== Sus scrofa Amine oxidase (IL4I1) ==

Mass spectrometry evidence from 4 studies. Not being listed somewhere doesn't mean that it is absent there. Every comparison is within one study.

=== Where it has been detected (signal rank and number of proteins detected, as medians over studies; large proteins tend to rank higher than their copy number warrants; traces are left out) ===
- sperm — no. 28 of 1500 (2 studies, 5 to 51)
- sperm — no. 34 of 1700 (1 study)

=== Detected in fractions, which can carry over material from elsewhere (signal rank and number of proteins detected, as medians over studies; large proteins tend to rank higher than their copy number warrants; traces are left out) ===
- seminal plasma, extracellular vesicles — no. 330 of 1200 (1 study)